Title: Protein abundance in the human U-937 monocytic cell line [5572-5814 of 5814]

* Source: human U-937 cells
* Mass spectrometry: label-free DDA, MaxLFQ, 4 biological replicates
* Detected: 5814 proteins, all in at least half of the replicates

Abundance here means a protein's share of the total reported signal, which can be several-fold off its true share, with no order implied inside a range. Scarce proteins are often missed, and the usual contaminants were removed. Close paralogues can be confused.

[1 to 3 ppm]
ACAD8; AHR; AK1; AKR7A3; ALG9; ALKBH3; ANAPC16; ANKRD46; AP4B1; APOBEC3G; ARID3B; ARL13B; ATG13; ATN1; ATP1B1; BCL2L12; BEND3; BORCS8; BRD1; BRIP1; BTD; C14orf119; C15orf61; C1orf162; C2orf76; CACUL1; CAMLG; CASK; CD68; CDIN1.
CDK2AP1/CDK2AP2; CDKN2C; CENPK; CENPP; CENPT; CEP44; CFAP97; CFD; CLDND1; CLU; CMTR2; CNST; COA1; COMMD3; CRABP1; CSNK1G1; CTNNAL1; CTNNB1; CTNND1; CYBC1; DDAH1; DENND2D; DHX32; DUS2; DVL3; E2F6; ECE2; EDEM2; EPHA7; EPHB4.
EXTL2; FAAH; FAM111A; FAM204A; FAR2; FAS; FBN2; FBXO5; FCGR1A/FCGR1BP; FIRRM; FRA10AC1; FUT4; GBP4; GOSR2; GPR89B/GPR89A; GSTCD; GTF3C6; GTPBP3; HLCS; HMGCR; HYI; IFT74; IKBKE; INPP4B; ISCA2; ITPKA; JARID2; JMJD4; KAT6A; KDM5A.
KDM5B; KIDINS220; KYAT1; LARP1B; LATS1; LHPP; LPGAT1; MALT1; MAN1A2; MAP3K21; MCL1; MCRIP2; MEAK7; MED10; MED30; MED31; MEN1; MIF4GD; MMADHC; MOCS3; MRPL51; MRTFB; MTFMT; MVB12A; MYBL2; NAA80; NCR3LG1; NFATC2; NFKBIA; NGRN.
NKIRAS2; NXT1; PALD1; PARL; PARP4; PEX16; PGM2L1; PHC3; PIP4P1; PLA2G15; PLEKHB2; PLEKHM2; POLR2K; POMGNT2; POT1; PPT2; PRAG1; PSMG4; PTAR1; RAB4B; RABL2B/RABL2A; RANBP6; RARS2; RBMX2; RICTOR; RIN1; RLIM; RMI1; RNF13; RNF170.
RNF7; SBF1; SDHAF2; SH3PXD2B; SIRT3; SKA2; SLC16A10; SLC1A3; SLC25A17; SLC30A5; SLC35B1; SLC38A2; SPAG1; SPINT1; SPRY2; ST6GAL1; ST7; SUDS3; SV2A; SYTL1; TAF1C; TANGO6; TAOK2; TBPL1; TDRD7; TFPT; TGFBRAP1; THNSL1; TM7SF3; TMEM222.
TMEM245; TMEM68; TMEM69; TNFRSF10B; TOR2A; TRAPPC6B; TRIM11; TRIM13; TRIM38; TSPAN14; TTC17; UBE2J2; UEVLD; UGCG; UPP1; UPRT; UQCC4; UQCC6; USP20; VILL; VTI1A; WASF1; WDR73; WRAP73; WWP2; XRCC3; YBEY; ZBTB21; ZFAND1; ZFAND2B.
ZNF280D; ZNF48; ZNF687; ZYG11B; ZZZ3.

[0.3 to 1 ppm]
ABHD17C; ALDH3B1; BOD1; BTBD2; CENPO; CR1; CYLD; GPR183; IFI35; LZTR1; MCUB; MFNG; N4BP1.
NCAM1; NTAQ1; OGFRL1; ORMDL3; RHOU; RNF135; SLC12A4; SLC67A1; SMG5; TCAF1; TMEM50A; TNRC6A; TTC28.
ZNF580.

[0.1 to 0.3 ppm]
CLIC6.